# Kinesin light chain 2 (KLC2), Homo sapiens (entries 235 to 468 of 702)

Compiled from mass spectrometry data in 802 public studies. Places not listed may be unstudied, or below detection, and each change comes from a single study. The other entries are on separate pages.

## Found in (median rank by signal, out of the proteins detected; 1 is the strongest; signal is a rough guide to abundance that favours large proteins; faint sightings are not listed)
bone marrow stromal stem cells	rank 1800 of 3700 (1 study)
skin fibroblasts	rank 1900 of 4100 (3 studies, 1800 to 4600)
A1847 cells	rank 1900 of 4400 (1 study)
medulloblastoma	rank 2600 of 7700 (2 studies, 2500 to 2600)
lung microvascular endothelial cells	rank 2000 of 4600 (1 study)
AsPC-1 cells	rank 2200 of 5300 (2 studies, 2000 to 2300)
pancreatic cancer cell lines	rank 1800 of 3500 (1 study)
HUVEC-CS cells	rank 2300 of 5900 (1 study)
Patu-T cells	rank 1600 of 2800 (1 study)
umbilical vein endothelial cells	rank 2200 of 5200 (3 studies, 1900 to 2300)
SK-N-BE(2) cells	rank 2400 of 6600 (2 studies, 1600 to 3300)
frontal cortex	rank 1900 of 3900 (4 studies, 1200 to 2900)
BT-20 cells	rank 2700 of 8100 (1 study)
blastocyst	rank 2300 of 5800 (1 study)
medulla oblongata	rank 1600 of 2900 (1 study)
KYSE-270 cells	rank 2800 of 8300 (1 study)
A549 cells (Homo sapiens with Influenza A virus)	rank 2600 of 7100 (4 studies, 1400 to 2700)
iPSC-derived astrocytes (Homo sapiens with JC polyomavirus)	rank 2700 of 7600 (1 study)
SK-OV-3 cells	rank 2000 of 4400 (4 studies, 820 to 2700)
Ishikawa cells	rank 2300 of 5400 (2 studies, 1900 to 2600)
embryonic stem cells	rank 2800 of 8100 (4 studies, 2100 to 3700)
HPNE cells	rank 2200 of 4900 (1 study)
LNCaP AI cells	rank 2500 of 6700 (1 study)
NUGC-4 cells	rank 1500 of 2300 (1 study)
frontal lobe	rank 1700 of 3000 (1 study)
Calu-3 cells (Homo sapiens with Severe acute respiratory syndrome coronavirus 2)	rank 2700 of 7400 (3 studies, 1200 to 3700)
skin	rank 1900 of 3700 (1 study)
HepG2 cells	rank 2700 of 7200 (15 studies, middle half 2000 to 3100)
granulosa cells	rank 2300 of 5200 (2 studies, 1900 to 2600)
GSC456 glioblastoma stem cells	rank 2600 of 7000 (1 study)
endothelial colony forming cells	rank 2900 of 8300 (1 study)
fibroblasts (Homo sapiens with human cytomegalovirus)	rank 2600 of 6600 (1 study)
K562 cells	rank 2700 of 6900 (16 studies, middle half 2300 to 3500)
occipital cortex	rank 2000 of 3800 (1 study)
DLD-1 cells	rank 2000 of 3800 (9 studies, middle half 1700 to 2200)
brain	rank 2300 of 4900 (4 studies, 460 to 3500)
parietal cortex	rank 2000 of 3700 (1 study)
HK-2 cells (Homo sapiens with Severe acute respiratory syndrome coronavirus 2)	rank 2100 of 4300 (1 study)
KARPAS-45 cells	rank 1900 of 3400 (1 study)
OKF6/TERT1 cells	rank 2100 of 4100 (1 study)
bone marrow mesenchymal stromal cells	rank 2500 of 5800 (1 study)
OVCAR-8 cells	rank 2600 of 6300 (2 studies, 2000 to 3200)
Merkel cell carcinoma xenograft tumor (Homo sapiens with Mus musculus)	rank 3400 of 11000 (1 study)
trophoblast stem cells	rank 2400 of 5200 (2 studies, 1400 to 3400)
gingival fibroblasts (Homo sapiens with Human alphaherpesvirus 1)	rank 2400 of 5200 (1 study)
pancreatic duct-like organoids	rank 2400 of 5200 (2 studies, 2000 to 2700)
lung adenocarcinoma cells	rank 2800 of 7100 (2 studies, 1500 to 4100)
WaGa cells (Homo sapiens with Merkel cell polyomavirus)	rank 2100 of 4200 (1 study)
coronary artery smooth muscle cells	rank 2000 of 3600 (2 studies, 1800 to 2100)
retinal pigment epithelium	rank 2800 of 7100 (1 study)
cancer-associated fibroblasts	rank 2700 of 6700 (2 studies, 1700 to 3700)
glioma stem cells	rank 3000 of 8500 (2 studies, 2600 to 3500)
SW48 cells	rank 1900 of 3400 (1 study)
JJN-3 cells	rank 3100 of 8400 (1 study)
PSN1 cells	rank 3100 of 8900 (1 study)
ARPE-19 cells	rank 2700 of 6600 (2 studies, 2400 to 3000)
Huh7 cells (Homo sapiens with Severe acute respiratory syndrome coronavirus 2)	rank 2900 of 7600 (1 study)
Jurkat cells	rank 2800 of 7100 (10 studies, middle half 2100 to 3700)
293T cells (Homo sapiens with Severe acute respiratory syndrome coronavirus 2)	rank 2900 of 7600 (1 study)
293T cells	rank 2900 of 7600 (1 study)
A673 cells	rank 2600 of 5900 (2 studies, 1900 to 3200)
neuroepithelial stem cells	rank 1900 of 3200 (1 study)
choroid plexus organoids	rank 2700 of 6300 (1 study)
LM3 cells	rank 2400 of 5300 (1 study)
endometrium	rank 2100 of 4000 (1 study)
brain microvascular endothelial cells	rank 2300 of 4900 (5 studies, 990 to 3100)
PeTa cells	rank 2000 of 3700 (1 study)
Ewing sarcoma cells	rank 2900 of 7300 (1 study)
iPSC-derived midbrain dopaminergic neurons	rank 2800 of 6800 (2 studies, 2600 to 3000)
OCI-Ly1 cells	rank 3000 of 7900 (1 study)
heart left ventricle	rank 2800 of 6800 (2 studies, 1900 to 3700)
THP-1 macrophages (Homo sapiens with Vaccinia virus)	rank 2900 of 7200 (1 study)
EA.hy926 cells	rank 3000 of 7900 (2 studies, 2200 to 3900)
N/TERT keratinocytes	rank 2300 of 4700 (1 study)
SW620 cells	rank 2800 of 6800 (3 studies, 1800 to 4100)
NCI-H2030 cells	rank 2700 of 6200 (1 study)
tumor	rank 2700 of 6200 (1 study)
LNCaP cells	rank 2700 of 6100 (6 studies, 2300 to 3500)
gastric cancer cell lines	rank 3000 of 7500 (1 study)
intestinal organoid monolayers (Homo sapiens with microbial community)	rank 2800 of 6300 (1 study)
pericytes (Homo sapiens with Severe acute respiratory syndrome coronavirus 2)	rank 2800 of 6500 (1 study)
pancreatic stellate cells	rank 2300 of 4200 (1 study)
OVCAR-3 cells	rank 3300 of 8700 (2 studies, 1500 to 5100)
NT2-D1 cells	rank 2400 of 4800 (1 study)
lung	rank 3300 of 8800 (3 studies, 3300 to 4800)
skin-derived mast cells	rank 2300 of 4100 (1 study)
mesenchymal stem cells	rank 2900 of 6900 (2 studies, 1900 to 4000)
NBL-S cells	rank 2200 of 3900 (1 study)
low-grade serous ovarian carcinoma cell lines	rank 2600 of 5500 (1 study)
brain organoids (Homo sapiens with Oropouche virus)	rank 2600 of 5200 (1 study)
BT40 cells	rank 2400 of 4600 (1 study)
MIA PaCa-2 cells	rank 2800 of 6100 (9 studies, middle half 2200 to 3500)
SW1463 cells	rank 3300 of 8600 (1 study)
pericytes (Homo sapiens with Human immunodeficiency virus 1 with Severe acute respiratory syndrome coronavirus 2)	rank 2900 of 6500 (1 study)
MCF7-TR cells	rank 2000 of 3100 (1 study)
lentoid bodies	rank 3300 of 8700 (1 study)
H1299 cells	rank 3100 of 7300 (3 studies, 1200 to 3400)
WPMY-1 cells	rank 2000 of 3100 (1 study)
OPM-2 cells	rank 3300 of 8100 (1 study)
KM12 cells	rank 2400 of 4300 (1 study)
keratinocytes	rank 2300 of 4100 (4 studies, 1900 to 2600)
dental pulp stem cells	rank 2400 of 4400 (1 study)
KGN cells	rank 2400 of 4100 (3 studies, 2300 to 2400)
Caco-2 cells (Homo sapiens with Severe acute respiratory syndrome coronavirus 2)	rank 2700 of 5200 (3 studies, 2400 to 3600)
cholangiocytes	rank 3200 of 7500 (1 study)
limbal epithelial stem cells	rank 2400 of 4100 (1 study)
iPSC-derived myoblasts	rank 2800 of 5700 (1 study)
astrocytes	rank 2600 of 4800 (2 studies, 1500 to 3700)
cultured adipocytes	rank 2900 of 6000 (1 study)
WM239A cells	rank 3200 of 7200 (1 study)
T-ALL cells	rank 3200 of 7500 (1 study)
THP-1 cells	rank 2700 of 5300 (4 studies, 2200 to 2900)
dermal microvascular endothelial cells	rank 3100 of 6700 (2 studies, 2400 to 3700)
RC-K8 cells	rank 3300 of 7800 (1 study)
A549 cells (Homo sapiens with Influenza B virus)	rank 2800 of 5300 (1 study)
cartilage chondrocytes	rank 2100 of 3100 (1 study)
glioblastoma cells	rank 3200 of 7200 (3 studies, 1600 to 3700)
C-28/I2 cells	rank 2300 of 3800 (1 study)
SQ20B cells	rank 2200 of 3200 (1 study)
colorectal tumor	rank 3800 of 10000 (1 study)
pancreas	rank 3000 of 6200 (3 studies, 2700 to 3800)
SK-MEL-239 cells	rank 2600 of 4700 (1 study)
synovial fibroblasts	rank 3000 of 6000 (1 study)
MOLT-4 cells	rank 3000 of 6100 (1 study)
H9 embryonic stem cells	rank 2600 of 4600 (1 study)
HFFF2 cells (Homo sapiens with Human betaherpesvirus 5)	rank 3200 of 6800 (1 study)
Calu-3 cells	rank 3300 of 7400 (2 studies, 2700 to 4000)
HPAF-II cells	rank 2700 of 4900 (1 study)
CaOV3 cells	rank 2800 of 5000 (1 study)
OV81.2 cells	rank 3300 of 7200 (1 study)
stem cell-derived cerebral organoids	rank 2900 of 5600 (1 study)
Caco-2 cells	rank 3000 of 6000 (4 studies, 2100 to 3600)
iPSC-derived cardiac cells	rank 3200 of 6800 (1 study)
IMR-90 cells	rank 3400 of 7500 (1 study)
THP-1 macrophages	rank 3100 of 6300 (2 studies, 2700 to 3600)
A549-ACE2 cells (Homo sapiens with Severe acute respiratory syndrome-related coronavirus)	rank 3000 of 5700 (1 study)
LUHMES cells	rank 2700 of 4700 (2 studies, 2500 to 2900)
iPSC-derived astrocytes	rank 3300 of 6800 (4 studies, 2300 to 3600)
honeycomb cyst airway	rank 2400 of 3500 (1 study)
SK-N-BE(2)-C cells	rank 2700 of 4700 (1 study)
JeKo-1 cells	rank 3000 of 5500 (1 study)
pericytes	rank 3300 of 6500 (1 study)
A549 cells (Homo sapiens with Human adenovirus C serotype 5)	rank 3000 of 5600 (1 study)
TIG-3 cells	rank 3300 of 6700 (1 study)
HFF-1 cells (Homo sapiens with Human betaherpesvirus 5)	rank 2900 of 5100 (1 study)
CD4+ CAR-T cells	rank 2900 of 5100 (1 study)
MM.1S cells	rank 3400 of 6900 (4 studies, 3000 to 3800)
cultured cancer cells	rank 3700 of 8300 (1 study)
melanoma	rank 3500 of 7400 (2 studies, 2500 to 4600)
2-cell embryo	rank 3200 of 6100 (1 study)
DKFZ-BT40 cells	rank 3100 of 5600 (1 study)
DU145 cells	rank 3300 of 6200 (2 studies, 2800 to 3700)
brainstem	rank 2600 of 4000 (1 study)
germinal vesicle oocytes	rank 3200 of 6000 (1 study)
SEM cells	rank 3700 of 8100 (1 study)
valve interstitial cells	rank 3600 of 7600 (1 study)
N/TERT-1 keratinocytes	rank 3400 of 6900 (1 study)
urothelial tumor cells	rank 2500 of 3700 (1 study)
DAOY cells	rank 3200 of 5900 (2 studies, 2800 to 3700)
DKFZ-BT66 cells	rank 3200 of 5700 (1 study)
OVSAHO cells	rank 3000 of 5000 (1 study)
kidney tubulointerstitium	rank 3500 of 6800 (1 study)
SK-BR-3 cells	rank 3200 of 5700 (2 studies, 3100 to 3300)
Kasumi-1 cells	rank 2900 of 4500 (1 study)
aortic smooth muscle cells	rank 3100 of 5300 (1 study)
enteroids	rank 3400 of 6300 (1 study)
Panc 10.05 cells	rank 3200 of 5500 (1 study)
colorectal cancer organoids	rank 3400 of 6300 (2 studies, 3100 to 3700)
lung endothelial cells	rank 4000 of 8500 (1 study)
breast	rank 3500 of 6600 (2 studies, 2800 to 4300)
kidney cortex	rank 3400 of 6200 (1 study)
differentiated neural progenitor cells	rank 3400 of 5900 (1 study)
HFFF-TERT fibroblasts (Homo sapiens with human cytomegalovirus)	rank 3400 of 5800 (1 study)
nasal epithelium ALI culture (Homo sapiens with Severe acute respiratory syndrome coronavirus 2)	rank 2900 of 4300 (1 study)
RS4;11 cells	rank 3400 of 5800 (1 study)
BeWo b30 cells	rank 2800 of 4000 (1 study)
prostate cancer organoids	rank 3700 of 7100 (1 study)
HMC3 cells	rank 4000 of 8100 (2 studies, 3000 to 5000)
breast tumor	rank 3100 of 4900 (3 studies, 2900 to 3200)
liver sinusoidal endothelial cells	rank 3700 of 6800 (1 study)
H460 cells	rank 3600 of 6500 (1 study)
nasal epithelium ALI culture	rank 2900 of 4300 (1 study)
kidney endothelial cells	rank 4100 of 8500 (1 study)
brain endothelial cells	rank 4100 of 8500 (1 study)
D283 Med cells	rank 4400 of 9600 (1 study)
colon organoids	rank 3900 of 7500 (1 study)
dermal fibroblasts	rank 3500 of 5900 (5 studies, 1200 to 3900)
colon	rank 3200 of 4800 (1 study)
KURAMOCHI cells	rank 3300 of 5100 (1 study)
astrocytes (Homo sapiens with Severe acute respiratory syndrome coronavirus 2)	rank 3500 of 5600 (1 study)
Ramos cells	rank 3800 of 6700 (2 studies, 3800 to 3900)
A-498 cells	rank 4000 of 7400 (1 study)
blood outgrowth endothelial cells	rank 4300 of 8300 (1 study)
dentate gyrus	rank 3300 of 4900 (1 study)
cardiac endothelial cells	rank 4400 of 8400 (1 study)
U937 cells	rank 3400 of 5200 (2 studies, 2100 to 4700)
thoracic aorta	rank 3900 of 6800 (1 study)
skin organoid epidermis	rank 4000 of 7100 (1 study)
patient-derived tumoroids	rank 3900 of 6600 (1 study)
LP-1 cells	rank 4300 of 8100 (1 study)
BE(2)-C cells	rank 4100 of 7400 (1 study)
hepatic stellate cells	rank 3800 of 6400 (1 study)
astrocytes (Homo sapiens with Human immunodeficiency virus 1 with Severe acute respiratory syndrome coronavirus 2)	rank 3600 of 5600 (1 study)
cervical squamous cell carcinoma cells	rank 3900 of 6300 (1 study)
lung tumor	rank 4000 of 6800 (2 studies, 3200 to 4800)
liver endothelial cells	rank 4500 of 8400 (1 study)
ovarian tumor	rank 4400 of 8100 (2 studies, 3500 to 5300)
exocrine pancreas	rank 4000 of 6700 (1 study)
aortic endothelial cells	rank 4600 of 8600 (1 study)
iPSC-derived microglia	rank 4100 of 6700 (2 studies, 4000 to 4100)
LGG275 astrocytoma cells	rank 3600 of 5300 (1 study)
hESC-derived organoids	rank 4200 of 7200 (1 study)
metastatic pancreatic ductal adenocarcinoma tumor	rank 4200 of 7000 (1 study)
organotypic epidermis	rank 4100 of 6700 (1 study)
CD8+ CAR-T cells	rank 4000 of 6400 (1 study)
intestinal epithelial cell monolayers	rank 3800 of 5500 (1 study)
jejunal enteroids	rank 4200 of 6700 (1 study)
kidney	rank 4100 of 6400 (1 study)
HMy2.C1R cells	rank 4600 of 7700 (1 study)
TEX cells	rank 4300 of 6800 (1 study)
skin tumor	rank 4300 of 6500 (1 study)
adrenal gland	rank 4300 of 6300 (1 study)
AML cells	rank 4400 of 6600 (1 study)
synovial membrane	rank 4700 of 7000 (1 study)
head and neck squamous cell carcinoma tumor	rank 5500 of 9200 (1 study)

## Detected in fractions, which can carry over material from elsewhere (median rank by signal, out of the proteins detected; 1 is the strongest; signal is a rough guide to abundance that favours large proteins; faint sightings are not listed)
seminal plasma, extracellular vesicles	rank 89 of 2200 (1 study)
fibroblasts, cytosol (Homo sapiens with Murine respirovirus)	rank 580 of 5900 (1 study)
fibroblasts, cytosol	rank 600 of 6100 (1 study)
cerebral cortex, synaptoneurosomes	rank 670 of 5400 (1 study)
Huh7 cells, cytoplasm	rank 790 of 5700 (1 study)
brain white matter, myelin	rank 730 of 4600 (1 study)
HBEC34-KT cells, culture medium	rank 780 of 5000 (1 study)
HCT116 cells, cytoplasm	rank 620 of 2700 (1 study)
angular gyrus, sarkosyl-insoluble fraction	rank 1000 of 7500 (1 study)